**Uncharacterized protein YMR206W (YMR206W), Saccharomyces cerevisiae [Q03695]**

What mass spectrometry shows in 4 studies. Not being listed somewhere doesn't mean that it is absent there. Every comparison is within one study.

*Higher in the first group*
- 2 h glycerol at 37°C vs glucose, wild type, in Saccharomyces cerevisiae BY4741 cells: quantified only in WT glycerol (n=4)
- oleate vs glucose as carbon source, in whole cells of Saccharomyces cerevisiae strain BY4741: 8.1-fold (n=4)

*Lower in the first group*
- whi2 deletion vs wild type, in Saccharomyces cerevisiae P1 strain colonies grown 4 days on GMA medium: 1.7-fold (n=3)

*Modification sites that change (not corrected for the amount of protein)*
- S298 phosphorylation (Q03695): nitrogen starvation vs exponential growth, wild type, in Saccharomyces cerevisiae wild-type cells grown in synthetic dextrose complete medium: 2.6-fold higher (n=6)